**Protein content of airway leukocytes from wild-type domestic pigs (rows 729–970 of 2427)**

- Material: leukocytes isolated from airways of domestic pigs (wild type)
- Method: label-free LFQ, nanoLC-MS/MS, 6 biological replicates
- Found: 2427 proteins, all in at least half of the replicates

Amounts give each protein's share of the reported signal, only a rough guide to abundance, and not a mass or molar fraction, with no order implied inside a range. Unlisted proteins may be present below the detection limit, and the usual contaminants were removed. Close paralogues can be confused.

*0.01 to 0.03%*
- protein ABHD14B (ABHD14B)
- costars family protein ABRACL (ABRACL)
- Long-chain specific acyl-CoA dehydrogenase, mitochondrial (ACADL)
- acyl-CoA synthetase family member 2, mitochondrial isoform X1 (ACSF2)
- allograft inflammatory factor 1 (AIF1)
- aminoacyl tRNA synthase complex-interacting multifunctional protein 1 isoform X1 (AIMP1)
- fatty aldehyde dehydrogenase isoform X1 (ALDH3A2)
- methylmalonate-semialdehyde dehydrogenase [acylating], mitochondrial isoform X1 (ALDH6A1)
- alpha-aminoadipic semialdehyde dehydrogenase (ALDH7A1)
- THO complex subunit 4 isoform X2 (ALYREF)
- acidic leucine-rich nuclear phosphoprotein 32 family member E isoform X1 (ANP32E)
- AP-2 complex subunit mu isoform X1 (AP2M1)
- AP-3 complex subunit beta-1 (AP3B1)
- apolipoprotein B receptor (APOBR)
- DCC-interacting protein 13-alpha (APPL1)
- beta-arrestin-1 isoform X8 (ARRB1)
- aspartyl/asparaginyl beta-hydroxylase isoform X1 (ASPH)
- bifunctional purine biosynthesis protein ATIC (ATIC)
- atlastin-3 isoform X2 (ATL3)
- copper transport protein ATOX1 (ATOX1)
- Sarcoplasmic/endoplasmic reticulum calcium ATPase 2 (ATP2A2)
- plasma membrane calcium-transporting ATPase 4 isoform X2 (ATP2B4)
- ATP synthase F(0) complex subunit e, mitochondrial (ATP5ME)
- ATP synthase subunit g, mitochondrial (ATP5MG)
- bcl-2-associated transcription factor 1 isoform X2 (BCLAF1)
- 3-hydroxybutyrate dehydrogenase type 2 (BDH2)
- bridging integrator 2 (BIN2)
- ADP-ribosyl cyclase/cyclic ADP-ribose hydrolase 2 (BST1)
- basic leucine zipper and W2 domain-containing protein 1 isoform X1 (BZW1)
- calcyclin-binding protein isoform X1 (CACYBP)
- caprin-1 (CAPRIN1)
- Caspase-1 (CASP1)
- Caveolin-1 (CAV1)
- chromobox protein homolog 5 (CBX5)
- CD44 antigen isoform X9 (CD44)
- Leukocyte surface antigen CD47 (CD47)
- chromodomain-helicase-DNA-binding protein 4 isoform X2 (CHD4)
- clathrin light chain B isoform X4 (CLTB)
- protein canopy homolog 2 isoform X1 (CNPY2)
- collagen alpha-1(I) chain isoform X3 (COL1A1)
- COP9 signalosome complex subunit 4 (COPS4)
- coatomer subunit zeta-1 isoform X2 (COPZ1)
- cytochrome c oxidase subunit 6C (COX6C)
- cleavage and polyadenylation specificity factor subunit 6 isoform X4 (CPSF6)
- crk-like protein (CRKL)
- c-src tyrosine kinase (CSK)
- cathepsin Z precursor (CTSZ)
- Cytochrome b5 (CYB5A)
- drebrin isoform X3 (DBN1)
- m7GpppX diphosphatase (DCPS)
- ATP-dependent RNA helicase DDX19A (DDX19A)
- probable ATP-dependent RNA helicase DDX46 isoform X1 (DDX46)
- probable ATP-dependent RNA helicase DDX6 isoform X1 (DDX6)
- protein diaphanous homolog 1 (DIAPH1)
- dihydrolipoyllysine-residue acetyltransferase component of pyruvate dehydrogenase complex, mitochondrial precursor (DLAT)
- Dihydrolipoyllysine-residue succinyltransferase component of 2-oxoglutarate dehydrogenase complex, mitochondrial (DLST)
- Deoxyribonuclease-2-alpha (DNASE2)
- dedicator of cytokinesis protein 2 isoform X3 (DOCK2)
- cytoplasmic dynein 1 intermediate chain 2 (DYNC1I2)
- early endosome antigen 1 (EEA1)
- EH domain-containing protein 4 (EHD4)
- eukaryotic translation initiation factor 3 subunit E (EIF3E)
- eukaryotic translation initiation factor 3 subunit F (EIF3F)
- eukaryotic translation initiation factor 3 subunit G (EIF3G)
- eukaryotic translation initiation factor 3 subunit H isoform X2 (EIF3H)
- eukaryotic translation initiation factor 3 subunit L isoform X1 (EIF3L)
- eukaryotic translation initiation factor 4 gamma 1 isoform X17 (EIF4G1)
- eukaryotic translation initiation factor 5 (EIF5)
- eukaryotic translation initiation factor 6 isoform X1 (EIF6)
- elongin-B (ELOB)
- elongin-C (ELOC)
- echinoderm microtubule-associated protein-like 4 isoform X4 (EML4)
- erlin-2 isoform X2 (ERLIN2)
- protein FAM111A (FAM111A)
- rRNA 2-O-methyltransferase fibrillarin (FBL)
- fermitin family homolog 2 isoform X6 (FERMT2)
- peptidyl-prolyl cis-trans isomerase FKBP11 (FKBP11)
- peptidyl-prolyl cis-trans isomerase FKBP3 (FKBP3)
- peptidyl-prolyl cis-trans isomerase FKBP4 (FKBP4)
- Galactose mutarotase (GALM)
- glycine--tRNA ligase (GARS1)
- Golgi apparatus protein 1 (GLG1)
- glyoxalase domain-containing protein 4 (GLOD4)
- glutaredoxin-3 (GLRX3)
- guanine nucleotide-binding protein G(s) subunit alpha isoform X1 (GNAS)
- glucosamine-6-phosphate isomerase 1 (GNPDA1)
- Aspartate aminotransferase, cytoplasmic (GOT1)
- glutathione peroxidase 7 (GPX7)
- progranulin precursor (GRN)
- histone H1.1 (H1-1)
- histone H2A type 1-A (H2AC1)
- histone H2A type 2-B (H2AC21)
- histone deacetylase 1 (HDAC1)
- Heme-binding protein 1 (HEBP1)
- beta-hexosaminidase subunit alpha precursor (HEXA)
- Beta-hexosaminidase subunit beta (HEXB)
- histamine N-methyltransferase (HNMT)
- peroxisomal multifunctional enzyme type 2 (HSD17B4)
- Heat shock 70 kDa protein 6 (HSPA6)
- heat shock protein 105 kDa (HSPH1)
- Isocitrate dehydrogenase [NAD] subunit alpha, mitochondrial (IDH3A)
- Gamma-interferon-inducible-lysosomal thiol reductase (IFI30)
- pro-interleukin-16 isoform X3 (IL16)
- MICOS complex subunit MIC60 isoform X7 (IMMT)
- IST1 homolog isoform X1 (IST1)
- KH domain-containing, RNA-binding, signal transduction-associated protein 1 (KHDRBS1)
- kinesin-1 heavy chain (KIF5B)
- kinectin isoform X11 (KTN1)
- kynurenine--oxoglutarate transaminase 3 isoform X4 (KYAT3)
- galectin-3 isoform X1 (LGALS3)
- immunoglobulin lambda-like polypeptide 5 precursor (LOC100152327)
- E3 SUMO-protein ligase RanBP2 isoform X5 (LOC100511376)
- fumarylacetoacetate hydrolase domain-containing protein 2 (LOC100522130)
- collagen alpha-1(VI) chain (LOC100623720)
- putative RNA-binding protein Luc7-like 2 isoform X8 (LOC102162486)
- acyl-coenzyme A thioesterase 1-like (LOC110255331)
- alpha-2-macroglobulin receptor-associated protein precursor (LRPAP1)
- leucine-rich PPR motif-containing protein, mitochondrial (LRPPRC)
- leucine-rich repeat-containing protein 59 (LRRC59)
- latexin (LXN)
- tyrosine-protein kinase Lyn isoform X3 (LYN)
- mesencephalic astrocyte-derived neurotrophic factor precursor (MANF)
- Amine oxidase [flavin-containing] A (MAOA)
- mitogen-activated protein kinase 14 isoform X1 (MAPK14)
- myristoylated alanine-rich C-kinase substrate (MARCKS)
- muscleblind-like protein 1 isoform X3 (MBNL1)
- DNA replication licensing factor MCM2 (MCM2)
- DNA replication licensing factor MCM3 (MCM3)
- DNA replication licensing factor MCM4 (MCM4)
- DNA replication licensing factor MCM7 isoform X1 (MCM7)
- macrophage mannose receptor 1 precursor (MRC1)
- myb-binding protein 1A isoform X2 (MYBBP1A)
- myeloid-derived growth factor (MYDGF)
- myosin-11 (MYH11)
- unconventional myosin-Ig isoform X1 (MYO1G)
- N-acetyl-D-glucosamine kinase isoform X1 (NAGK)
- nucleosome assembly protein 1-like 4 isoform X2 (NAP1L4)
- ATP-dependent (S)-NAD(P)H-hydrate dehydratase isoform 1 (NAXD)
- neutrophil cytosol factor 4 isoform X3 (NCF4)
- NADH dehydrogenase [ubiquinone] flavoprotein 3, mitochondrial isoform X1 (NDUFV3)
- nestin (NES)
- NPC intracellular cholesterol transporter 2 (NPC2)
- tRNA (cytosine(34)-C(5))-methyltransferase isoform X2 (NSUN2)
- nucleobindin-1 precursor (NUCB1)
- cleavage and polyadenylation specificity factor subunit 5 (NUDT21)
- nuclear pore complex protein Nup93 (NUP93)
- ubiquitin thioesterase OTUB1 (OTUB1)
- prolyl 3-hydroxylase 1 isoform X2 (P3H1)
- Paralemmin-1 (PALM)
- prenylcysteine oxidase 1 (PCYOX1)
- pyruvate dehydrogenase E1 component subunit alpha, somatic form, mitochondrial (PDHA1)
- protein disulfide-isomerase A5 (PDIA5)
- PDZ and LIM domain protein 1 (PDLIM1)
- Membrane-associated progesterone receptor component 1 (PGRMC1)
- phosphatidylinositol-binding clathrin assembly protein isoform X15 (PICALM)
- phosphatidylinositol transfer protein beta isoform isoform X2 (PITPNB)
- plastin-3 (PLS3)
- peptidyl-prolyl cis-trans isomerase D (PPID)
- Serine/threonine-protein phosphatase PP1-beta catalytic subunit (PPP1CB)
- phosphoribosyl pyrophosphate synthase-associated protein 2 isoform X2 (PRPSAP2)
- proteasome subunit alpha type-2 (PSMA2)
- proteasome subunit beta type-3 (PSMB3)
- proteasome subunit beta type-4 (PSMB4)
- proteasome subunit beta type-5 (PSMB5)
- 26S proteasome regulatory subunit 4 (PSMC1)
- 26S proteasome non-ATPase regulatory subunit 14 (PSMD14)
- 26S proteasome non-ATPase regulatory subunit 3 (PSMD3)
- 26S proteasome non-ATPase regulatory subunit 4 (PSMD4)
- 26S proteasome non-ATPase regulatory subunit 5 (PSMD5)
- 26S proteasome non-ATPase regulatory subunit 6 (PSMD6)
- pyrroline-5-carboxylate reductase 1, mitochondrial isoform X3 (PYCR1)
- glutamine--tRNA ligase (QARS1)
- double-strand-break repair protein rad21 homolog (RAD21)
- RNA-binding protein 3 isoform X2 (RBM3)
- RNA-binding protein 8A isoform X2 (RBM8A)
- Radixin (RDX)
- Large ribosomal subunit protein uL5 (RPL11)
- 60S ribosomal protein L15 isoform X1 (RPL15)
- 60S ribosomal protein L18a isoform X1 (RPL18A)
- Large ribosomal subunit protein eL21 (RPL21)
- 60S ribosomal protein L26-like 1 (RPL26L1)
- Large ribosomal subunit protein eL31 (RPL31)
- 40S ribosomal protein S10 isoform X1 (RPS10)
- ribosomal protein S6 kinase alpha-1 isoform X2 (RPS6KA1)
- reticulon-4 isoform X3 (RTN4)
- RNA transcription, translation and transport factor protein (RTRAF)
- SUMO-activating enzyme subunit 1 isoform X1 (SAE1)
- Small COPII coat GTPase SAR1A (SAR1A)
- Succinate dehydrogenase [ubiquinone] iron-sulfur subunit, mitochondrial (SDHB)
- vesicle-trafficking protein SEC22b (SEC22B)
- protein transport protein Sec24D (SEC24D)
- septin-8 isoform X7 (SEPTIN8)
- splicing factor 1 (SF1)
- splicing factor 3A subunit 3 (SF3A3)
- sideroflexin-3 (SFXN3)
- tyrosine-protein phosphatase non-receptor type substrate 1 isoform X2 (SIRPA)
- MHC class I antigen 2 precursor (SLA-2)
- ADP/ATP translocase 3 (SLC25A6)
- WD40 repeat-containing protein SMU1 (SMU1)
- U1 small nuclear ribonucleoprotein 70 kDa (SNRNP70)
- U1 small nuclear ribonucleoprotein A (SNRPA)
- sorting nexin-1 (SNX1)
- SPARC (SPARC)
- serine/arginine repetitive matrix protein 2 isoform X3 (SRRM2)
- serine/arginine-rich splicing factor 10 isoform X5 (SRSF10)
- lupus La protein (SSB)
- translocon-associated protein subunit delta isoform X2 (SSR4)
- FACT complex subunit SSRP1 isoform X2 (SSRP1)
- serine/threonine-protein kinase 10 (STK10)
- serine-threonine kinase receptor-associated protein (STRAP)
- syntaxin-binding protein 2 isoform X2 (STXBP2)
- sulfotransferase 1A3 (SULT1A3)
- SUN domain-containing protein 2 isoform X1 (SUN2)
- TAR DNA-binding protein 43 (TARDBP)
- transcription elongation factor A protein 1 (TCEA1)
- protein TFG isoform X4 (TFG)
- Thimet oligopeptidase (THOP1)
- triokinase/FMN cyclase (TKFC)
- transmembrane emp24 domain-containing protein 9 (TMED9)
- transmembrane protein 43 (TMEM43)
- DNA topoisomerase 1 (TOP1)
- DNA topoisomerase 2-beta (TOP2B)
- tripeptidyl-peptidase 1 isoform X2 (TPP1)
- transformer-2 protein homolog beta isoform X2 (TRA2B)
- tubulin alpha-1A chain (TUBA1A)
- tubulin alpha-4A chain (TUBA4A)
- splicing factor U2AF 35 kDa subunit isoform X1 (U2AF1)
- SUMO-conjugating enzyme UBC9 isoform X3 (UBE2I)
- ubiquitin-conjugating enzyme E2 L3 (UBE2L3)
- regulator of nonsense transcripts 1 isoform X4 (UPF1)
- ubiquitin carboxyl-terminal hydrolase 7 isoform X1 (USP7)
- vesicle-associated membrane protein 3 (VAMP3)
- Vesicle-associated membrane protein-associated protein B (VAPB)
- valine--tRNA ligase (VARS1)
- vacuolar protein sorting-associated protein 4B (VPS4B)
- tryptophan--tRNA ligase, cytoplasmic (WARS1)

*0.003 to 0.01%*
- 3-ketoacyl-CoA thiolase, mitochondrial (ACAA2)
- acid ceramidase (ASAH1)
- Complement factor D (CFD)
- eukaryotic translation initiation factor 3 subunit D (EIF3D)
- nucleolar protein 58 isoform X2 (NOP58)
- septin-6 isoform X6 (SEPTIN6)